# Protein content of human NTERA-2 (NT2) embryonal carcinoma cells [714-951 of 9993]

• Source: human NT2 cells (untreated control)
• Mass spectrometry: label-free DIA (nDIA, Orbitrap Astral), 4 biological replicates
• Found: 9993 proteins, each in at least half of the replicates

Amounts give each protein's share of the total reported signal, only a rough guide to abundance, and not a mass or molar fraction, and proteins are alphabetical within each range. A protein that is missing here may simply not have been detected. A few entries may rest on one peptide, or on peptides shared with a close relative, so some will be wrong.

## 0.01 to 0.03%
• ABCE1 (ATP-binding cassette sub-family E member 1)
• ACAA2 (3-ketoacyl-CoA thiolase, mitochondrial)
• ACP1 (Low molecular weight phosphotyrosine protein phosphatase)
• ACTR1A (Alpha-centractin)
• AHNAK (Neuroblast differentiation-associated protein AHNAK)
• AIMP2 (Aminoacyl tRNA synthase complex-interacting multifunctional protein 2)
• AKR1A1 (Aldo-keto reductase family 1 member A1)
• ALDH18A1 (Delta-1-pyrroline-5-carboxylate synthase)
• ALDH2 (Aldehyde dehydrogenase, mitochondrial)
• ALDH9A1 (4-trimethylaminobutyraldehyde dehydrogenase)
• ANXA3 (Annexin A3)
• AP2A1 (AP-2 complex subunit alpha-1)
• APMAP (Adipocyte plasma membrane-associated protein)
• ARL1 (ADP-ribosylation factor-like protein 1)
• ARPC5 (Actin-related protein 2/3 complex subunit 5)
• ATAD3A (ATPase family AAA domain-containing protein 3A)
• ATP1A3 (Sodium/potassium-transporting ATPase subunit alpha-3)
• ATP2A2 (Sarcoplasmic/endoplasmic reticulum calcium ATPase 2)
• ATP5MF (ATP synthase F(0) complex subunit f, mitochondrial)
• ATP5MK (ATP synthase F(0) complex subunit k, mitochondrial)
• ATP6V1G1 (V-type proton ATPase subunit G 1)
• BASP1 (Brain acid soluble protein 1)
• BAX (Apoptosis regulator BAX)
• BCAP31 (B-cell receptor-associated protein 31)
• BLVRB (Flavin reductase (NADPH))
• BTF3 (Transcription factor BTF3)
• BTF3L4 (Transcription factor BTF3 homolog 4)
• BUB3 (Mitotic checkpoint protein BUB3)
• BZW2 (eIF5-mimic protein 1)
• CALD1 (Caldesmon)
• CAPG (Macrophage-capping protein)
• CAPZA2 (F-actin-capping protein subunit alpha-2)
• CARHSP1 (Calcium-regulated heat-stable protein 1)
• CDK1 (Cyclin-dependent kinase 1)
• CEPT1 (Choline/ethanolaminephosphotransferase 1)
• CHCHD2 (Coiled-coil-helix-coiled-coil-helix domain-containing protein 2)
• CHD4 (Chromodomain-helicase-DNA-binding protein 4)
• CHMP4B (Charged multivesicular body protein 4b)
• CISD2 (CDGSH iron-sulfur domain-containing protein 2)
• COPB1 (Coatomer subunit beta)
• CORO1B (Coronin-1B)
• CORO1C (Coronin-1C)
• CPNE1 (Copine-1)
• CRABP1 (Cellular retinoic acid-binding protein 1)
• CSDE1 (Cold shock domain-containing protein E1)
• DDT (D-dopachrome decarboxylase)
• DDX18 (ATP-dependent RNA helicase DDX18)
• DNAJA1 (DnaJ homolog subfamily A member 1)
• DNAJC7 (DnaJ homolog subfamily C member 7)
• DR1 (Protein Dr1)
• DRG1 (Developmentally-regulated GTP-binding protein 1)
• DUT (Deoxyuridine 5'-triphosphate nucleotidohydrolase, mitochondrial)
• DYNLRB1 (Dynein light chain roadblock-type 1)
• EEF1E1 (Eukaryotic translation elongation factor 1 epsilon-1)
• EFHD2 (EF-hand domain-containing protein D2)
• EIF3D (Eukaryotic translation initiation factor 3 subunit D)
• EIF3E (Eukaryotic translation initiation factor 3 subunit E)
• EIF3I (Eukaryotic translation initiation factor 3 subunit I)
• EIF3J (Eukaryotic translation initiation factor 3 subunit J)
• EIF3K (Eukaryotic translation initiation factor 3 subunit K)
• EIF3M (Eukaryotic translation initiation factor 3 subunit M)
• EMD (Emerin)
• ENAH (Protein enabled homolog)
• EPB41L2 (Band 4.1-like protein 2)
• EPRS1 (Bifunctional glutamate/proline--tRNA ligase)
• ERLIN2 (Erlin-2)
• ESD (S-formylglutathione hydrolase)
• ESYT1 (Extended synaptotagmin-1)
• ETFA (Electron transfer flavoprotein subunit alpha, mitochondrial)
• FARSA (Phenylalanine--tRNA ligase alpha subunit)
• FARSB (Phenylalanine--tRNA ligase beta subunit)
• FKBP10 (Peptidyl-prolyl cis-trans isomerase FKBP10)
• FTSJ3 (pre-rRNA 2'-O-ribose RNA methyltransferase FTSJ3)
• FUBP3 (Far upstream element-binding protein 3)
• FXR1 (RNA-binding protein FXR1)
• FXR2 (RNA-binding protein FXR2)
• G6PD (Glucose-6-phosphate 1-dehydrogenase)
• GAR1 (H/ACA ribonucleoprotein complex subunit 1)
• GFPT1 (Glutamine--fructose-6-phosphate aminotransferase [isomerizing] 1)
• GGCT (Gamma-glutamylcyclotransferase)
• GSPT1 (Eukaryotic peptide chain release factor GTP-binding subunit ERF3A)
• GSPT2 (Eukaryotic peptide chain release factor GTP-binding subunit ERF3B)
• GSR (Glutathione reductase, mitochondrial)
• HADH (Hydroxyacyl-coenzyme A dehydrogenase, mitochondrial)
• HADHA (Trifunctional enzyme subunit alpha, mitochondrial)
• HARS1 (Histidine--tRNA ligase, cytoplasmic)
• HINT2 (Adenosine 5'-monophosphoramidase HINT2)
• HLA-A (HLA class I histocompatibility antigen, A alpha chain)
• HMGA2 (High mobility group protein HMGI-C)
• HNRNPF (Heterogeneous nuclear ribonucleoprotein F)
• HP1BP3 (Heterochromatin protein 1-binding protein 3)
• HPRT1 (Hypoxanthine-guanine phosphoribosyltransferase)
• IDI1 (Isopentenyl-diphosphate Delta-isomerase 1)
• IMMT (MICOS complex subunit MIC60)
• IPO9 (Importin-9)
• ISYNA1 (Inositol-3-phosphate synthase 1)
• ITGB1 (Integrin beta-1)
• JPT1 (Jupiter microtubule associated homolog 1)
• KATNAL2 (Katanin p60 ATPase-containing subunit A-like 2)
• KRTCAP2 (Dolichyl-diphosphooligosaccharide--protein glycosyltransferase subunit KCP2)
• LAMP1 (Lysosome-associated membrane glycoprotein 1)
• LAMP2 (Lysosome-associated membrane glycoprotein 2)
• LARP1 (La-related protein 1)
• LBR (Delta(14)-sterol reductase LBR)
• LMAN2 (Vesicular integral-membrane protein VIP36)
• LMNA (Prelamin-A/C)
• LRRC40 (Leucine-rich repeat-containing protein 40)
• LSM2 (U6 snRNA-associated Sm-like protein LSm2)
• LSM3 (U6 snRNA-associated Sm-like protein LSm3)
• LSM6 (U6 snRNA-associated Sm-like protein LSm6)
• LUC7L2 (Putative RNA-binding protein Luc7-like 2)
• MAD2L1 (Mitotic spindle assembly checkpoint protein MAD2A)
• MANF (Mesencephalic astrocyte-derived neurotrophic factor)
• MAP1LC3B2/MAP1LC3B (Microtubule-associated protein 1 light chain 3 beta 2)
• MAPK4 (Mitogen-activated protein kinase 4)
• MARCKSL1 (MARCKS-related protein)
• ME3 (NADP-dependent malic enzyme, mitochondrial)
• MGST1 (Microsomal glutathione S-transferase 1)
• MRPL12 (Large ribosomal subunit protein bL12m)
• MRPS27 (Small ribosomal subunit protein mS27)
• MRPS34 (Small ribosomal subunit protein mS34)
• MRTO4 (mRNA turnover protein 4 homolog)
• MSH2 (DNA mismatch repair protein Msh2)
• MTCH2 (Mitochondrial carrier homolog 2)
• MYBBP1A (Myb-binding protein 1A)
• NANS (N-acetylneuraminate-9-phosphate synthase)
• NAT10 (RNA cytidine acetyltransferase)
• NEDD8 (Ubiquitin-like protein NEDD8)
• NOP56 (Nucleolar protein 56)
• NOP58 (Nucleolar protein 58)
• NRAS (GTPase NRas)
• NRDC (Nardilysin)
• NTPCR (Cancer-related nucleoside-triphosphatase)
• NUDT5 (ADP-sugar pyrophosphatase)
• NUP107 (Nuclear pore complex protein Nup107)
• OAT (Ornithine aminotransferase, mitochondrial)
• OXSR1 (Serine/threonine-protein kinase OSR1)
• PAFAH1B3 (Platelet-activating factor acetylhydrolase IB subunit alpha1)
• PDAP1 (28 kDa heat- and acid-stable phosphoprotein)
• PDCD10 (Programmed cell death protein 10)
• PDCD5 (Programmed cell death protein 5)
• PDHB (Pyruvate dehydrogenase E1 component subunit beta, mitochondrial)
• PEPD (Xaa-Pro dipeptidase)
• PFAS (Phosphoribosylformylglycinamidine synthase)
• PFKL (ATP-dependent 6-phosphofructokinase, liver type)
• PFKP (ATP-dependent 6-phosphofructokinase, platelet type)
• PIN4 (Peptidyl-prolyl cis-trans isomerase NIMA-interacting 4)
• PLIN3 (Perilipin-3)
• PNN (Pinin)
• PNP (Purine nucleoside phosphorylase)
• PNPT1 (Polyribonucleotide nucleotidyltransferase 1, mitochondrial)
• PODXL (Podocalyxin)
• PPAT (Amidophosphoribosyltransferase)
• PPM1G (Protein phosphatase 1G)
• PPP2R2A (Serine/threonine-protein phosphatase 2A 55 kDa regulatory subunit B alpha isoform)
• PPP3R1 (Calcineurin subunit B type 1)
• PQBP1 (Polyglutamine-binding protein 1)
• PRMT5 (Protein arginine N-methyltransferase 5)
• PRPF8 (Pre-mRNA-processing-splicing factor 8)
• PRRC2C (Protein PRRC2C)
• PSMB3 (Proteasome subunit beta type-3)
• PSMD12 (26S proteasome non-ATPase regulatory subunit 12)
• PSMD13 (26S proteasome non-ATPase regulatory subunit 13)
• PSMD6 (26S proteasome non-ATPase regulatory subunit 6)
• PSMD7 (26S proteasome non-ATPase regulatory subunit 7)
• PSMG1 (Proteasome assembly chaperone 1)
• PSPC1 (Paraspeckle component 1)
• PSPH (Phosphoserine phosphatase)
• PTBP2 (Polypyrimidine tract-binding protein 2)
• PTMS (Parathymosin)
• PTPA (Serine/threonine-protein phosphatase 2A activator)
• PUF60 (Poly(U)-binding-splicing factor PUF60)
• QARS1 (Glutamine--tRNA ligase)
• QPRT (Nicotinate-nucleotide pyrophosphorylase [carboxylating])
• RAB5C (Ras-related protein Rab-5C)
• RAB6A (Ras-related protein Rab-6A)
• RAD23A (UV excision repair protein RAD23 homolog A)
• RANBP3 (Ran-binding protein 3)
• RANGAP1 (Ran GTPase-activating protein 1)
• RBBP7 (Histone-binding protein RBBP7)
• RCC1 (Regulator of chromosome condensation)
• REXO2 (Oligoribonuclease, mitochondrial)
• RFC4 (Replication factor C subunit 4)
• RHEB (GTP-binding protein Rheb)
• RHEBL1 (GTPase RhebL1)
• RNH1 (Ribonuclease inhibitor)
• RNPEP (Aminopeptidase B)
• RPA1 (Replication protein A 70 kDa DNA-binding subunit)
• RPL22L1 (Ribosomal protein eL22-like)
• RRM1 (Ribonucleoside-diphosphate reductase large subunit)
• RTN3 (Reticulon-3)
• RTRAF (RNA transcription, translation and transport factor protein)
• SAR1A (Small COPII coat GTPase SAR1A)
• SAR1B (Small COPII coat GTPase SAR1B)
• SEC11A (Signal peptidase complex catalytic subunit SEC11A)
• SEC22B (Vesicle-trafficking protein SEC22b)
• SEC61A1 (Protein transport protein Sec61 subunit alpha isoform 1)
• SH3BGRL (Adapter SH3BGRL)
• SIX5 (Homeobox protein SIX5)
• SLC25A13 (Electrogenic aspartate/glutamate antiporter SLC25A13, mitochondrial)
• SLIRP (SRA stem-loop-interacting RNA-binding protein, mitochondrial)
• SMARCC1 (SWI/SNF complex subunit SMARCC1)
• SNRNP200 (U5 small nuclear ribonucleoprotein 200 kDa helicase)
• SNRPE (Small nuclear ribonucleoprotein E)
• SPTBN1 (Spectrin beta chain, non-erythrocytic 1)
• SPTBN2 (Spectrin beta chain, non-erythrocytic 2)
• SRPRB (Signal recognition particle receptor subunit beta)
• SRSF10 (Serine/arginine-rich splicing factor 10)
• STOML2 (Stomatin-like protein 2, mitochondrial)
• SUMO1 (Small ubiquitin-related modifier 1)
• TAGLN (Transgelin)
• TARS3 (Threonine--tRNA ligase 2, cytoplasmic)
• TCOF1 (Treacle protein)
• TECR (Very-long-chain enoyl-CoA reductase)
• THRAP3 (Thyroid hormone receptor-associated protein 3)
• TIGAR (Fructose-2,6-bisphosphatase TIGAR)
• TIMM44 (Mitochondrial import inner membrane translocase subunit TIM44)
• TLN1 (Talin-1)
• TMED10 (Transmembrane emp24 domain-containing protein 10)
• TMED9 (Transmembrane emp24 domain-containing protein 9)
• TMEM33 (Transmembrane protein 33)
• TNPO2 (Transportin-2)
• TOP2B (DNA topoisomerase 2-beta)
• TPR (Nucleoprotein TPR)
• TUBA3C/TUBA3D (Tubulin alpha-3C chain)
• TUBA4A (Tubulin alpha-4A chain)
• TXNDC17 (Thioredoxin domain-containing protein 17)
• UBA2 (SUMO-activating enzyme subunit 2)
• UBAP2L (Ubiquitin-associated protein 2-like)
• UBE2O ((E3-independent) E2 ubiquitin-conjugating enzyme)
• UGDH (UDP-glucose 6-dehydrogenase)
• UMPS (Uridine 5'-monophosphate synthase)
• USO1 (General vesicular transport factor p115)
• USP10 (Ubiquitin carboxyl-terminal hydrolase 10)
• WARS1 (Tryptophan--tRNA ligase, cytoplasmic)
• WBP11 (WW domain-binding protein 11)
• XPO1 (Exportin-1)
• ZNF207 (BUB3-interacting and GLEBS motif-containing protein ZNF207)